# Q5IBP5 (AKAP9-BRAF fusion protein) in Homo sapiens

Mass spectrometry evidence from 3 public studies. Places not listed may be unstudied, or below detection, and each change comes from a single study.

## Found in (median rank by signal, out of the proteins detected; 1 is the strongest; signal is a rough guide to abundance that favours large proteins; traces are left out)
MAST109 cells: rank 2400 of 8700 (1 study)
KCNR cells: rank 2600 of 8700 (1 study)
Mast97 cells: rank 2600 of 8700 (1 study)
SEM cells: rank 3700 of 8100 (1 study)
HEK293 cells: rank 4900 of 8200 (1 study)
MCF7 cells: rank 5100 of 8300 (1 study)
GAMG cells: rank 4900 of 7400 (1 study)
RKO cells: rank 5000 of 7400 (1 study)
U-87 MG cells: rank 5000 of 7400 (1 study)
A549 cells: rank 5300 of 8200 (1 study)